VIT_12s0034g01860 (Uncharacterized protein) in Vitis vinifera [F6H8X5]

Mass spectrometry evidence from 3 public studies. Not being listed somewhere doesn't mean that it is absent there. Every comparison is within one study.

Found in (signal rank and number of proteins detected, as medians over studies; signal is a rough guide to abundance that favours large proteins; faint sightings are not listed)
  berry mesocarp — rank 100 of 1400 (1 study)
  leaf petiole (Vitis vinifera with Grapevine red blotch virus) — rank 210 of 4000 (1 study)
  leaf petiole — rank 260 of 3900 (1 study)
  young leaf — rank 220 of 2400 (1 study)
  young leaf (Vitis vinifera with Grapevine red blotch virus) — rank 230 of 2400 (1 study)
  leaf (Vitis vinifera with Grapevine red blotch virus) — rank 310 of 3000 (1 study)
  leaf — rank 310 of 2900 (1 study)
  berry skin — rank 220 of 1000 (1 study)
  berry skin (Vitis vinifera with Vitis berlandieri with Vitis riparia) — rank 220 of 1000 (1 study)
  berry skin (Vitis vinifera with Vitis labrusca) — rank 240 of 820 (1 study)